# Rattus norvegicus Small ribosomal subunit protein uS15 (Rps13l1)

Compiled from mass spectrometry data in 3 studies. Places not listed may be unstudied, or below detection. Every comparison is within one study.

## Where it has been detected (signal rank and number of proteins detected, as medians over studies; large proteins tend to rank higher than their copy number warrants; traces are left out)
- bone marrow mesenchymal stromal cells; no. 200 of 7300 (1 study)
- cerebral cortex; no. 760 of 3900 (1 study)

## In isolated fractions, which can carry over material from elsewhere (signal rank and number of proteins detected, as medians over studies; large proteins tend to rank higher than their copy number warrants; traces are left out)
- hippocampus, synaptosomes; no. 350 of 2100 (1 study)